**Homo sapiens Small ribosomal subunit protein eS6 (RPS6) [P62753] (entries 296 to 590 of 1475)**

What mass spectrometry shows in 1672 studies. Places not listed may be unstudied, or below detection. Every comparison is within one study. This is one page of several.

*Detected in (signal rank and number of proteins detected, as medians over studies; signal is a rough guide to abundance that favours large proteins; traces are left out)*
* RPMI-8226 cells; #260 of 4900 (3 studies, 93 to 390)
* U251 cells; #270 of 5400 (3 studies, 96 to 560)
* PEER cells; #220 of 3400 (1 study)
* Huh7 xenograft tumor (Homo sapiens with Mus musculus); #250 of 4400 (1 study)
* patient-derived tumoroids; #310 of 6600 (1 study)
* H1944 cells; #190 of 2700 (1 study)
* 1BR3-hTERT cells; #320 of 7400 (1 study)
* testicular peritubular cells; #190 of 2600 (2 studies, 150 to 230)
* duodenum; #150 of 1500 (1 study)
* enteroids; #300 of 6300 (1 study)
* C1R cells; #180 of 2200 (1 study)
* NB4 cells; #270 of 4900 (2 studies, 240 to 300)
* LNCaP cells; #270 of 5000 (8 studies, middle half 140 to 380)
* MNT-1 cells; #290 of 5800 (2 studies, 62 to 520)
* Huh1 cells; #290 of 5900 (2 studies, 120 to 460)
* HepAD38 cells; #260 of 4400 (1 study)
* skin dermal-epidermal junction; #120 of 920 (1 study)
* A549 cells (Homo sapiens with Simian adenovirus Y25 with Severe acute respiratory syndrome coronavirus 2); #310 of 6400 (1 study)
* MM6 cells; #300 of 5900 (1 study)
* epidermal keratinocytes; #210 of 2900 (3 studies, 130 to 560)
* P12-ICHIKAWA cells; #220 of 3300 (1 study)
* ovarian carcinoma; #260 of 4400 (1 study)
* ECRF24 cells; #220 of 3300 (1 study)
* HCT-15 cells; #300 of 5900 (2 studies, 67 to 530)
* cardiac microtissue; #220 of 3300 (1 study)
* pericytes (Homo sapiens with Human immunodeficiency virus 1 with Severe acute respiratory syndrome coronavirus 2); #320 of 6500 (1 study)
* Huh7 cells (Homo sapiens with Severe acute respiratory syndrome coronavirus 2); #300 of 5900 (2 studies, 240 to 360)
* Huh7 cells (Homo sapiens with Poliovirus); #170 of 1800 (1 study)
* SK-N-BE(2) cells (Homo sapiens with Human alphaherpesvirus 3); #290 of 5600 (1 study)
* MEL202 R625G-DEG cells; #350 of 7900 (1 study)
* SiHa cells (Homo sapiens with Human papillomavirus type 16); #250 of 3900 (1 study)
* glioma stem cells; #330 of 7000 (3 studies, 260 to 370)
* HLE-B3 cells; #270 of 4600 (1 study)
* C-28/I2 cells; #240 of 3800 (1 study)
* cytotrophoblast progenitor cells; #210 of 2900 (1 study)
* Calu-3 cells; #340 of 7400 (2 studies, 100 to 580)
* A549 cells (Homo sapiens with Severe acute respiratory syndrome coronavirus 2); #250 of 4100 (4 studies, 180 to 420)
* breast cell lines; #190 of 2300 (1 study)
* A549 cells (Homo sapiens with Influenza B virus); #290 of 5300 (1 study)
* HPB-ALL cells; #230 of 3200 (1 study)
* alveolar type 2 epithelial cells; #200 of 2600 (1 study)
* cardiac fibroblasts; #230 of 3200 (2 studies, 190 to 260)
* KCNR cells; #370 of 8700 (1 study)
* induced neurons; #310 of 5900 (5 studies, 24 to 550)
* NALM-6 cells; #360 of 8100 (1 study)
* PSN1 cells; #380 of 8900 (1 study)
* Huh-7 Lunet cells; #210 of 2700 (1 study)
* SU-DIPGXIII cells; #200 of 2600 (1 study)
* T24 cells; #260 of 4400 (4 studies, 200 to 400)
* pancreatic cancer cells; #320 of 6300 (3 studies, 84 to 500)
* bone marrow mesenchymal progenitor cells; #240 of 3500 (1 study)
* bone marrow stromal cells; #220 of 2800 (2 studies, 100 to 330)
* iPSC-derived neural stem cells; #160 of 1500 (1 study)
* WM-266-4 cells; #200 of 2500 (1 study)
* COR-L24 cells; #380 of 8500 (1 study)
* A549 cells (Homo sapiens with Human adenovirus C serotype 5); #310 of 5600 (1 study)
* conventional CD4+ T cells; #220 of 3000 (1 study)
* HGEK-16 gingival keratinocytes; #230 of 3100 (1 study)
* oral squamous cell carcinoma; #280 of 4600 (1 study)
* A431 cells; #320 of 6200 (4 studies, 98 to 810)
* Calu-3 cells (Homo sapiens with Severe acute respiratory syndrome coronavirus 2); #350 of 7400 (4 studies, 100 to 880)
* intrahepatic cholangiocarcinoma cell lines; #210 of 2700 (1 study)
* HMC3 cells; #370 of 8100 (2 studies, 320 to 420)
* ARPE-19 cells; #330 of 6600 (2 studies, 130 to 540)
* vertebra; #310 of 5700 (1 study)
* Caco-2 cells (Homo sapiens with Severe acute respiratory syndrome coronavirus 2); #300 of 5100 (4 studies, 210 to 470)
* intestinal organoid monolayers (Homo sapiens with microbial community); #330 of 6300 (1 study)
* iPSC-derived podocytes; #240 of 3400 (1 study)
* MIA PaCa-2 cells; #300 of 5100 (13 studies, middle half 140 to 370)
* ML-2 cells; #320 of 5800 (1 study)
* MDA-MB-468 cells; #320 of 5600 (5 studies, 210 to 890)
* lung tumor; #290 of 4700 (5 studies, 180 to 1800)
* PC-3 cells; #320 of 5800 (10 studies, middle half 240 to 400)
* RH36 cells; #280 of 4300 (1 study)
* pheochromocytoma cells; #260 of 3600 (1 study)
* SaOS-2 cells; #360 of 7000 (1 study)
* LN-229 cells; #190 of 2000 (2 studies, 140 to 240)
* kidney organoids; #260 of 3800 (2 studies, 190 to 340)
* skin fibroblasts; #270 of 3900 (10 studies, middle half 140 to 380)
* MCF7 cells; #280 of 4100 (38 studies, middle half 220 to 420)
* Ewing sarcoma cells; #370 of 7300 (1 study)
* CHLA-266 cells; #230 of 2700 (1 study)
* 293T cells; #320 of 5400 (2 studies, 290 to 350)
* kidney tubular epithelial cells; #420 of 9200 (1 study)
* iPSC-derived astrocytes; #360 of 6800 (4 studies, 88 to 640)
* ACHN cells; #260 of 3400 (1 study)
* pericytes (Homo sapiens with Severe acute respiratory syndrome coronavirus 2); #350 of 6500 (1 study)
* THP-1 macrophages; #280 of 4000 (10 studies, middle half 210 to 330)
* HGEK-16 gingival keratinocytes (Homo sapiens with Aggregatibacter actinomycetemcomitans); #250 of 3300 (1 study)
* MOLT-4 cells; #330 of 5600 (2 studies, 320 to 340)
* Ewing sarcoma xenograft tumors (Homo sapiens with Mus musculus); #330 of 5600 (1 study)
* MEG-01 cells; #380 of 7300 (2 studies, 59 to 700)
* LM3 cells; #320 of 5300 (1 study)
* LGG275 astrocytoma cells; #320 of 5300 (1 study)
* H1792 cells; #240 of 2900 (1 study)
* KM12L4a cells; #340 of 5600 (1 study)
* bronchial epithelial cells; #270 of 3700 (3 studies, 89 to 530)
* CD3+ T cells; #250 of 3100 (1 study)
* OV231 cells; #380 of 7200 (1 study)
* induced regulatory T cells; #270 of 3500 (1 study)
* articular chondrocytes; #280 of 4000 (2 studies, 240 to 330)
* VCaP cells; #360 of 6300 (2 studies, 140 to 580)
* Kasumi-1 cells; #300 of 4500 (3 studies, 150 to 620)
* NCH82 cells; #230 of 2600 (1 study)
* 786-O cells; #180 of 1600 (3 studies, 22 to 420)
* HSB-2 cells; #260 of 3300 (1 study)
* dermal microvascular endothelial cells; #370 of 6700 (2 studies, 160 to 580)
* T-ALL cells; #320 of 4800 (2 studies, 110 to 520)
* BT40 cells; #310 of 4600 (1 study)
* HFFF-TERT fibroblasts (Homo sapiens with human cytomegalovirus); #350 of 5800 (1 study)
* dermal lymphatic endothelial cells; #310 of 4600 (1 study)
* stem cell-derived cerebral organoids; #340 of 5600 (1 study)
* HGEK-16 gingival keratinocytes (Homo sapiens with Aggregatibacter aphrophilus); #260 of 3300 (1 study)
* SW480 and SW620 cells; #280 of 3700 (1 study)
* monocyte-derived dendritic cells; #210 of 2100 (1 study)
* pancreatic islets; #320 of 4700 (3 studies, 270 to 670)
* PEO1 cells; #370 of 6300 (1 study)
* HFFF-TERT fibroblasts; #390 of 6900 (2 studies, 370 to 400)
* Expi293F cells; #270 of 3400 (1 study)
* granulosa cells; #290 of 4000 (4 studies, 65 to 1200)
* naive T cells; #340 of 5400 (1 study)
* bone marrow reticulocytes; #200 of 1700 (1 study)
* esophagus; #250 of 2800 (6 studies, 130 to 650)
* iPSC-derived neural stem cells (Homo sapiens with Zika virus); #180 of 1500 (1 study)
* KBM-7 cells; #410 of 7500 (1 study)
* PL-21 cells; #360 of 5700 (1 study)
* LX-2 cells; #400 of 7300 (2 studies, 240 to 570)
* HFF-1 cells; #320 of 4700 (4 studies, 200 to 640)
* HGEK-16 gingival keratinocytes (Homo sapiens with Aggregatibacter aphrophilus with Aggregatibacter actinomycetemcomitans); #270 of 3300 (1 study)
* placenta barrier model; #400 of 7000 (1 study)
* HFE145 cells; #230 of 2400 (1 study)
* mammary xenograft tumor (Homo sapiens with Mus musculus); #430 of 8100 (1 study)
* NB1 cells; #430 of 8300 (2 studies, 150 to 720)
* HaCaT cells; #230 of 2300 (10 studies, middle half 180 to 250)
* colorectal tumor; #300 of 4000 (5 studies, 44 to 970)
* NCI-H838 cells; #270 of 3100 (1 study)
* lung airway cells; #180 of 1500 (1 study)
* A431/CCKBR cells; #290 of 3500 (1 study)
* iPSC-derived neuronal cells; #420 of 7600 (1 study)
* bone marrow plasma cells; #340 of 4900 (2 studies, 310 to 380)
* fibroblastic foci; #220 of 2000 (2 studies, 55 to 380)
* CD4+ T cells; #350 of 5200 (4 studies, 110 to 430)
* SET-2 cells; #380 of 5900 (1 study)
* keratinocytes; #310 of 4100 (6 studies, 130 to 720)
* HMy2.C1R cells; #430 of 7700 (1 study)
* bone marrow mesenchymal stromal cells; #340 of 4800 (2 studies, 320 to 370)
* Caco-2 cells; #330 of 4500 (7 studies, 110 to 550)
* Caki-2 cells; #230 of 2100 (2 studies, 180 to 280)
* synovial fibroblasts; #390 of 6000 (1 study)
* RPTEC/TERT1 cells; #290 of 3300 (2 studies, 280 to 290)
* breast tumor; #290 of 3200 (9 studies, middle half 270 to 350)
* OVCAR-3 cells; #430 of 7300 (3 studies, 230 to 490)
* pancreatic stellate cells; #260 of 2600 (2 studies, 180 to 340)
* pancreatic tumor epithelium; #280 of 3200 (1 study)
* U-87 MG cells; #360 of 5200 (4 studies, 260 to 500)
* neuroblastoma cells; #200 of 1600 (3 studies, 130 to 240)
* MAST109 cells; #470 of 8700 (1 study)
* podocytes; #260 of 2700 (2 studies)
* regulatory T cells; #280 of 3100 (1 study)
* T47D cells; #330 of 4300 (8 studies, middle half 240 to 630)
* TIG-3 cells; #420 of 6700 (1 study)
* OMM2.5 cells; #300 of 3400 (1 study)
* HFFF-TERT fibroblasts (Homo sapiens with Vaccinia virus); #430 of 6900 (2 studies, 420 to 440)
* LNCaP-abl cells; #220 of 1900 (1 study)
* ascending colon; #240 of 2300 (1 study)
* olfactory bulb; #300 of 3300 (1 study)
* patient-derived glioblastoma cells; #330 of 4100 (1 study)
* CD8+ T cells; #250 of 2400 (4 studies, 82 to 610)
* AC16 cells (Homo sapiens with Severe acute respiratory syndrome coronavirus 2); #340 of 4400 (1 study)
* PNT1A cells; #380 of 5300 (1 study)
* BxPC-3 cells; #300 of 3300 (3 studies, 290 to 780)
* differentiated SH-SY5Y cells; #190 of 1300 (1 study)
* U2OS cells; #370 of 4800 (20 studies, middle half 250 to 690)
* TT cells; #470 of 8100 (1 study)
* perirhinal cortex; #370 of 4900 (1 study)
* trophoblast stem cells; #380 of 5200 (2 studies, 60 to 700)
* HFFF2 cells; #430 of 6700 (1 study)
* thyroid gland; #330 of 4000 (3 studies, 200 to 380)
* colon; #280 of 2700 (9 studies, middle half 180 to 680)
* OMM2.3 cells; #300 of 3300 (1 study)
* Hs 578T cells; #400 of 5600 (2 studies, 190 to 610)
* Caki-1 cells; #250 of 2200 (3 studies, 130 to 400)
* bone marrow; #330 of 3800 (2 studies, 320 to 350)
* H1975 cells; #300 of 3000 (1 study)
* KARPAS-45 cells; #310 of 3400 (1 study)
* proximal tubular epithelial cells; #430 of 6400 (1 study)
* brain microvascular endothelial cells; #380 of 4900 (5 studies, 130 to 470)
* BT-20 cells; #420 of 6000 (2 studies, 250 to 600)
* MRC-5 cells; #320 of 3500 (3 studies, 110 to 460)
* LOUCY cells; #330 of 3600 (1 study)
* cardiac organoids; #400 of 5200 (2 studies, 250 to 540)
* valve interstitial cells; #480 of 7600 (1 study)
* spleen; #310 of 3200 (1 study)
* thymus; #310 of 3100 (1 study)
* MRC-5 cells (Homo sapiens with Simian adenovirus Y25 with Severe acute respiratory syndrome coronavirus 2); #430 of 5900 (1 study)
* HPDE cells; #280 of 2500 (1 study)
* myoblasts (Homo sapiens with Zika virus); #320 of 3300 (1 study)
* iPSC-derived neural stem cells (Homo sapiens with Dengue virus); #220 of 1500 (1 study)
* carotid atherosclerotic plaque; #370 of 4400 (1 study)
* MKN45 cells; #280 of 2400 (1 study)
* SNU-C5 cells (Homo sapiens with Escherichia coli); #530 of 9100 (1 study)
* GAMG cells; #470 of 7000 (2 studies, 280 to 650)
* NCI-H1568 cells; #470 of 7200 (1 study)
* myoblasts; #290 of 2700 (2 studies, 280 to 300)
* SNU-423 cells; #460 of 6600 (1 study)
* BT-549 cells; #430 of 5900 (4 studies, 120 to 960)
* GP2d cells; #450 of 6200 (1 study)
* SK-N-SH cells (Homo sapiens with West Nile virus); #320 of 3200 (1 study)
* iPSC-derived myoblasts; #430 of 5700 (1 study)
* A673 cells; #440 of 5900 (2 studies, 240 to 640)
* MKL-1 cells (Homo sapiens with Merkel cell polyomavirus); #360 of 3900 (1 study)
* low-density neutrophils; #330 of 3200 (1 study)
* glioblastoma; #340 of 3400 (8 studies, middle half 240 to 600)
* MKN cells; #270 of 2200 (1 study)
* OSU-CLL cells; #170 of 840 (1 study)
* urothelial cells; #500 of 7500 (1 study)
* esophageal epithelium; #290 of 2500 (1 study)
* ALL-SIL cells; #330 of 3300 (1 study)
* MDA-MB-435 cells; #260 of 2000 (1 study)
* RC-K8 cells; #510 of 7800 (1 study)
* lentoid bodies; #540 of 8700 (1 study)
* stratum corneum; #340 of 3500 (1 study)
* THP-1 cells (Homo sapiens with Mycobacterium marinum); #320 of 3100 (1 study)
* N/TERT-1 keratinocytes; #480 of 6900 (1 study)
* HPAC cells; #290 of 2400 (3 studies, 170 to 680)
* Mast97 cells; #550 of 8700 (1 study)
* triple-negative breast cancer cells; #280 of 2300 (1 study)
* SGBS preadipocytes; #300 of 2600 (1 study)
* iPSC-derived cardiomyocytes; #400 of 4600 (8 studies, middle half 140 to 460)
* germinal vesicle oocytes; #460 of 6000 (1 study)
* fibroblasts (Homo sapiens with Human betaherpesvirus 5); #500 of 6900 (1 study)
* gastric tumor tissue immune cells; #240 of 1600 (1 study)
* urothelial cells (Homo sapiens with BK polyomavirus); #520 of 7500 (1 study)
* monocytes; #330 of 2900 (4 studies, 200 to 740)
* SNU-C5 cells; #540 of 8000 (1 study)
* pancreatic ductal adenocarcinoma cells; #230 of 1400 (1 study)
* cortical organoids; #420 of 4800 (5 studies, 180 to 1000)
* SQ20B cells; #350 of 3200 (1 study)
* SK-N-SH cells; #350 of 3300 (1 study)
* NUGC cells; #290 of 2200 (1 study)
* honeycomb cyst airway; #370 of 3500 (1 study)
* ovarian clear cell carcinoma cells; #480 of 6100 (1 study)
* SW48 cells; #360 of 3400 (1 study)
* iPSC-derived neural cells; #560 of 8300 (1 study)
* renal proximal tubular epithelial cells (Homo sapiens with BK polyomavirus); #540 of 7500 (1 study)
* MSTO-211H spheroids; #120 of 360 (1 study)
* Huh7 cells (Homo sapiens with SARS coronavirus); #500 of 6500 (1 study)
* BPH1 cells; #250 of 1600 (1 study)
* renal proximal tubular epithelial cells; #540 of 7500 (1 study)
* SK-N-SH cells (Homo sapiens with Japanese encephalitis virus); #360 of 3200 (1 study)
* hTERT RPE-1 cells; #530 of 7100 (3 studies, 210 to 640)
* medulloblastoma tumor; #570 of 8300 (1 study)
* CD8+ T cell clones; #340 of 2800 (1 study)
* anterior lens capsule; #470 of 5500 (1 study)
* Hs 766T cells; #310 of 2400 (2 studies, 200 to 420)
* diffuse intrinsic pontine glioma cells; #320 of 2600 (1 study)
* lung microvascular endothelial cells; #430 of 4600 (1 study)
* olfactory mucosa; #370 of 3300 (1 study)
* cortical neurons; #300 of 2200 (1 study)
* bile duct; #330 of 2800 (2 studies, 230 to 440)
* ovary; #380 of 3600 (2 studies, 360 to 400)
* lymph node; #290 of 2000 (1 study)
* colon goblet cells; #530 of 6800 (1 study)
* 451Lu cells; #400 of 4000 (1 study)
* pluripotent stem cell-derived neurons; #410 of 4100 (1 study)
* HFE cells; #260 of 1700 (1 study)
* OVCAR-8 cells; #500 of 6000 (3 studies, 260 to 520)
* HFF-1 cells (Homo sapiens with Human betaherpesvirus 5); #460 of 5100 (1 study)
* bone marrow leukemic blasts; #300 of 2200 (1 study)
* OE33 cells; #440 of 4600 (2 studies, 250 to 640)
* HepaRG cells; #310 of 2200 (3 studies, 150 to 510)
* TEX cells; #540 of 6800 (1 study)
* bone marrow mesenchymal stem cells; #420 of 4000 (3 studies, 130 to 700)
* A-498 cells; #490 of 5300 (2 studies, 240 to 730)
* epidermis; #290 of 1900 (5 studies, 130 to 1300)
* Purkinje cells; #390 of 3400 (1 study)
* jejunal enteroids; #550 of 6700 (1 study)
* SUIT-2 cells; #320 of 2300 (2 studies, 190 to 450)
* UPMD2 cells; #380 of 3200 (1 study)
* skin; #360 of 2900 (15 studies, middle half 270 to 590)
* pancreatic stroma; #300 of 2000 (1 study)
* myotubes; #340 of 2500 (3 studies, 190 to 380)
* A549-hACE2 cells (Homo sapiens with Severe acute respiratory syndrome coronavirus 2); #560 of 6700 (1 study)
* cancer cell lines; #570 of 6900 (2 studies, 420 to 720)
* monocyte-derived macrophages; #430 of 3900 (10 studies, middle half 330 to 640)
* lung; #370 of 2900 (10 studies, middle half 280 to 580)
* CA1 region of hippocampus; #500 of 5300 (1 study)
* NT2 cells; #540 of 6100 (2 studies, 510 to 570)
* iPSC-derived macrophages; #470 of 4500 (4 studies, 140 to 1000)
* epidermis of skin equivalent; #420 of 3700 (1 study)
* IMR-32 cells; #400 of 3200 (1 study)
* neural stem cell spheroids; #360 of 2600 (1 study)
* skin-derived mast cells; #450 of 4100 (1 study)
* brainstem; #450 of 4000 (1 study)
* bronchial epithelial cells (Homo sapiens with Severe acute respiratory syndrome coronavirus 2); #520 of 5400 (1 study)